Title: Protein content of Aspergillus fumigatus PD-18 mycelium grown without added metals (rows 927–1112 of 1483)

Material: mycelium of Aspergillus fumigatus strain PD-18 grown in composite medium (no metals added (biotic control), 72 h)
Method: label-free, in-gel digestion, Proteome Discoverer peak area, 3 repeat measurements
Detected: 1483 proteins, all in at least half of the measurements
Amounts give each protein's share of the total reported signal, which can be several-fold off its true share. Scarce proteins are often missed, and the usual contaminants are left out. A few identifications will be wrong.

rank	gene	description	share (%)
927	AFUA_5G00640	Peroxisomal dehydratase, putative	0.012
928	BA78_3069	Translocon associated protein alpha subunit	0.012
929	hat2	Histone acetyltransferase type B subunit 2	0.012
930	BA78_2560	Uncharacterized protein	0.012
931	AFUA_6G03520	Short-chain dehydrogenase/reductase family protein, putative	0.012
932	BA78_2487	Chitin binding protein	0.012
933	BA78_6353	NGG1 interacting factor Nif3	0.012
934	af410	Methionine aminopeptidase 2-1	0.012
935	AFUB_071700	Mannitol 2-dehydrogenase	0.012
936	AFUA_1G16280	Mitochondrial F1F0-ATP synthase g subunit, putative	0.012
937	Q6QNB5	Squalene epoxidase 1	0.012
938	ure1	Urease	0.012
939	AFUA_5G11720	26S proteasome regulatory subunit Mts4, putative	0.012
940	AFUB_002520	Glycogen debranching enzyme Gdb1, putative	0.012
941	BA78_7807	Uncharacterized protein	0.012
942	AFUA_5G08090	Pyridoxine biosynthesis protein	0.012
943	AFUA_4G07580	Translation initiation factor EF-2 gamma subunit, putative	0.012
944	AFUA_1G06190	Histone H4 arginine methyltransferase RmtA	0.012
945	KXV57_006362	Glutathione transferase 3	0.012
946	AFUA_3G09910	Phosphatidylinositol transporter, putative	0.012
947	ASPNIDRAFT_213396	NADH-ubiquinone oxidoreductase 21.3 kDa subunit	0.012
948	AFUA_2G09130	NADH-ubiquinone dehydrogenase 24 kDa subunit, putative	0.012
949	BA78_4615	Stomatin	0.012
950	AFUA_5G07000	NAD binding Rossmann fold oxidoreductase, putative	0.012
951	AFUA_2G05720	Uncharacterized protein	0.012
952	AFUA_1G08820	DUF814 domain protein, putative	0.012
953	BA78_5368	Aspartyl tRNA synthetase Dps1	0.012
954	AFUA_3G06280	Rho GTPase activator (Rgd1), putative	0.012
955	mvd1	Diphosphomevalonate decarboxylase mvd1	0.012
956	AFUA_6G14460	Haloalkanoic acid dehalogenase, putative	0.012
957	AFUA_4G14350	Kelch repeat protein	0.012
958	ATEG_03622	alpha-1,3-glucan synthase	0.012
959	An05g00750	Remark: ribosomal protein L41 of C. utilis is also called 60S ribosomal protein L44	0.012
960	AFUA_3G05730	Nicotinate-nucleotide pyrophosphorylase	0.012
961	EURHEDRAFT_409364	Ribosomal protein L34 protein	0.012
962	AFUA_6G06345	6,7-dimethyl-8-ribityllumazine synthase	0.012
963	ATEG_01627	Mitochondrial phosphate carrier protein 2	0.012
964	mpg1	Mannose-1-phosphate guanyltransferase	0.012
965	AFUA_2G01660	Mitochondrial outer membrane translocase receptor (TOM70), putative	0.011
966	AFUA_1G02150	Glycerol-3-phosphate dehydrogenase	0.011
967	AFUA_5G10490	Amidase, putative	0.011
968	BA78_4426	Sugar hydrolase	0.011
969	BA78_2000	Polyubiquitin binding protein Doa1/Ufd3	0.011
970	BA78_0614	Uncharacterized protein	0.011
971	BA78_4816	Nitrilase Nit3	0.011
972	BA78_4767	Ran GTPase activating protein 1 RNA1 protein	0.011
973	AfA6E3.165	Actin-like protein, putative	0.011
974	AFUA_4G07210	Mitochondrial acetolactate synthase small subunit, putative	0.011
975	AFUA_2G10380	Eukaryotic translation initiation factor 3 subunit L	0.011
976	AFUA_5G03250	Ubiquitin carboxyl-terminal hydrolase	0.011
977	AFUA_5G02950	DUF1996 domain-containing protein	0.011
978	BA78_4132	Uncharacterized protein	0.011
979	AFUB_063210	Nuclear pore complex subunit (SEC13), putative	0.011
980	AFUA_4G09520	SNARE protein Ykt6, putative	0.011
981	AFUA_6G02960	NADH-ubiquinone oxidoreductase 105 kDa subunit	0.011
982	BA78_6862	NAD+ dependent glutamate dehydrogenase	0.011
983	H3	Histone H3	0.011
984	AFUA_8G05040	Dihydrodipicolinate synthetase family protein	0.011
985	AFUA_4G06160	Branched-chain-amino-acid aminotransferase	0.011
986	BA78_2482	Exo beta 1,3 glucanase Exg0	0.011
987	AFUB_014610	Hsp70 family chaperone Lhs1/Orp150, putative	0.011
988	BA78_1132	Uncharacterized protein	0.011
989	AFUB_019010	Glutaminyl-tRNA synthetase	0.011
990	AFUB_030090	Oxidoreductase, FAD-binding, putative	0.011
991	AFUA_4G00610	Aryl-alcohol dehydrogenase, putative	0.011
992	AFUA_1G16480	Acid phosphatase, putative	0.011
993	AFUA_2G07410	Pre-mRNA splicing factor (Srp1), putative	0.011
994	sec24	Protein transport protein sec24	0.011
995	BA78_6564	Gamma butyrobetaine hydroxylase sub	0.011
996	BA78_7236	NADH ubiquinone oxidoreductase 18 kDa subunit	0.011
997	AFUB_050390	ARP2/3 complex subunit Arc18, putative	0.011
998	AFUA_4G04190	ATP synthase F0	0.011
999	BA78_2062	Coatomer subunit beta	0.011
1000	AFUA_3G06590	Deoxyribose-phosphate aldolase, putative	0.011
1001	AFUA_3G11920	Dihydrodipicolinate synthetase family protein	0.011
1002	AFUB_051770	Endosomal cargo receptor (Erp3), putative	0.011
1003	AFUA_1G12070	Glycine cleavage system H protein	0.011
1004	BA78_7808	Uncharacterized protein	0.011
1005	AFUA_6G09305	Uncharacterized protein	0.011
1006	AFUB_028190	Carnitine acetyl transferase	0.011
1007	AFUB_022610	Ubiquitin carboxyl-terminal hydrolase	0.011
1008	AFUA_4G09010	mRNA splicing protein (Prp39), putative	0.011
1009	AFUA_5G01880	Histidine acid phosphatase	0.011
1010	AFUB_089650	Protein kinase C substrate, putative	0.01
1011	AFUB_007640	YAG7-like dimerisation domain-containing protein	0.01
1012	BA78_7369	Uncharacterized protein	0.01
1013	AFUB_073360	Isocitrate dehydrogenase LysB	0.01
1014	BA78_4381	Uncharacterized protein	0.01
1015	AFUA_5G02090	UPF0047 domain protein	0.01
1016	BA78_2178	Nitrilase	0.01
1017	AFUA_7G01940	Nuclear pore complex subunit Nup85, putative	0.01
1018	EURHEDRAFT_506128	Eukaryotic translation initiation factor 3 subunit F	0.01
1019	AFUA_7G05260	Transformer-SR ribonucleoprotein, putative	0.01
1020	BA78_0332	3 hydroxyisobutyrate dehydrogenase	0.01
1021	ACLA_009220	BAR domain protein	0.01
1022	AFUA_6G10600	Ubiquitin-like activating enzyme (UlaA), putative	0.01
1023	BA78_4834	Prenylcysteine lyase	0.01
1024	AFUA_3G08980	Threonine synthase Thr4, putative	0.01
1025	BA78_0971	Small nuclear ribonucleoprotein SmB	0.01
1026	hom2	Aspartate-semialdehyde dehydrogenase	0.01
1027	AFUA_7G01060	Cysteine-rich secreted protein	0.01
1028	ACLA_027210	Glutamate synthase Glt1, putative	0.01
1029	Ao3042_03170	Vacuolar protein sorting-associated protein 29	0.01
1030	BA78_2246	Polysaccharide deacetylase	0.01
1031	BA78_1698	Protein phosphatase PP2A regulatory subunit B	0.01
1032	BA78_0513	Sterol carrier protein	0.01
1033	ACLA_022260	DUF543 domain protein	0.0099
1034	nip1	Eukaryotic translation initiation factor 3 subunit C	0.0099
1035	AFUB_065270	Succinate-semialdehyde dehydrogenase Uga2, putative	0.0099
1036	AFUB_069520	Uncharacterized protein	0.0099
1037	AFUA_2G12870	Vesicular-fusion protein sec17	0.0099
1038	BA78_7727	Uncharacterized protein	0.0098
1039	AFUB_092330	Phosphoglycerate mutase family protein, putative	0.0098
1040	sey1	Protein sey1	0.0098
1041	AFUB_032470	Lectin family integral membrane protein, putative	0.0098
1042	AFUA_4G03322	WW domain protein	0.0098
1043	AFUA_6G09920	DUF2433 domain-containing protein	0.0097
1044	BA78_6278	Ser/Thr protein phosphatase	0.0097
1045	ALA1	Alanine--tRNA ligase	0.0097
1046	AFUA_8G02850	Actin binding protein, putative	0.0097
1047	BA78_4468	Beta glucosidase	0.0097
1048	BA78_0988	Mitochondrial hypoxia responsive	0.0097
1049	AFUB_043820	Mitochondrial enoyl reductase, putative	0.0097
1050	AFUA_5G05680	Peptide chain release factor eRF/aRF, subunit 1	0.0097
1051	ACLA_031550	F-actin capping protein beta subunit	0.0097
1052	AFUB_003460	F-actin capping protein beta subunit	0.0097
1053	ACLA_038380	Stress response protein (Ish1), putative	0.0096
1054	ATEG_03980	3-ketoacyl-CoA thiolase	0.0096
1055	erg6	Sterol 24-C-methyltransferase erg6	0.0096
1056	BA78_0127	Alternative NADH dehydrogenase	0.0096
1057	AFUB_071170	Hsp70 family protein	0.0096
1058	AFUB_032990	Extracelular serine carboxypeptidase, putative	0.0096
1059	BA78_3443	Nitrilase	0.0095
1060	AFUA_8G04340	Cystathionine gamma-lyase	0.0095
1061	AKAW_09761	2-oxoisovalerate dehydrogenase complex alpha subunit	0.0095
1062	ACLA_026020	Vacuolar protein sorting-associated protein 29	0.0095
1063	AFUA_4G06690	Ribonucleoside-diphosphate reductase	0.0095
1064	sconC	E3 ubiquitin ligase complex SCF subunit sconC	0.0095
1065	AFUA_1G07380	Glutamate synthase Glt1, putative	0.0094
1066	AFUA_5G04220	Mitochondrial DNA replication protein (Yhm2), putative	0.0094
1067	An15g00690	Similarity to 14.8 kD subunit of NADH:ubiquinone reductase - Neurospora crassa	0.0094
1068	AFUB_059880	XPG I-region protein	0.0094
1069	adk1	Adenylate kinase	0.0093
1070	ASPNIDRAFT_139271	glutamine--fructose-6-phosphate transaminase (isomerizing)	0.0093
1071	AFUB_024850	Isochorismatase family hydrolase, putative	0.0093
1072	BA78_6140	ABC transporter Adp1	0.0093
1073	BA78_7121	Carbonic anhydrase	0.0093
1074	BA78_2311	Homocitrate synthase	0.0093
1075	BA78_7814	Cystathionine beta synthase beta thionase	0.0093
1076	AfA5C5.065c	3-ketoacyl-coA thiolase, putative	0.0093
1077	AFUA_2G14960	Thioredoxin, putative	0.0093
1078	BA78_7165	O acetyltransferase	0.0093
1079	BA78_1001	Uncharacterized protein	0.0092
1080	BA78_0380	Spherulin 4 cell surface protein	0.0092
1081	EURHEDRAFT_407400	Uncharacterized protein	0.0092
1082	BA78_5758	Uncharacterized protein	0.0092
1083	BA78_0580	Uncharacterized protein	0.0092
1084	AFUA_5G07120	RNP domain protein	0.0091
1085	BA78_3728	Amine oxidase	0.0091
1086	BA78_2700	U1 small nuclear ribonucleoprotein	0.009
1087	AFUA_2G01010	Myo-inositol-phosphate synthase, putative	0.009
1088	ACLA_085820	EH domain binding protein epsin 2	0.009
1089	AFUA_6G02910	Acetylglutamate kinase, putative	0.009
1090	EURHEDRAFT_518658	60S ribosomal protein L7A	0.0089
1091	Ao3042_02886	Putative dehydrogenase	0.0089
1092	AFUA_4G04660	Proteasome regulatory particle subunit Rpt6, putative	0.0088
1093	ACLA_012260	MutT/nudix family protein	0.0088
1094	AFUB_064280	Ornithine carbamoyltransferase	0.0088
1095	AFUB_064000	Methionine aminopeptidase 2-2	0.0088
1096	AFUA_1G05320	Disulfide isomerase, putative	0.0088
1097	BA78_6715	Thioredoxin reductase	0.0088
1098	AFUA_4G08760	Phospho-2-dehydro-3-deoxyheptonate aldolase, class II	0.0087
1099	AFUB_009410	Eukaryotic translation initiation factor 3 subunit H	0.0087
1100	BA78_8777	Uncharacterized protein	0.0087
1101	BA78_4805	Protein transport protein Sec24	0.0087
1102	AfA28D1.055c	Oligouridylate binding protein, putative	0.0087
1103	AFUB_017910	Short chain dehydrogenase/reductase	0.0087
1104	AFUB_076910	Acyl-CoA dehydrogenase family protein	0.0087
1105	AFUB_092260	AAA family ATPase, putative	0.0087
1106	AFUA_7G02560	D-lactate dehydrogenase (Cytochrome)	0.0086
1107	AFUA_3G07140	Extracellular developmental signal biosynthesis protein FluG	0.0086
1108	AFUA_2G09530	DUF833 domain protein	0.0086
1109	An14g00060	Contig An14c0010, genomic contig	0.0086
1110	An18g06230	Similarity: belongs to the ATPases of the AAA+ class	0.0085
1111	AFUA_6G06780	Proteasome regulatory particle subunit Rpt4, putative	0.0085
1112	mclA	Isocitrate lyase	0.0085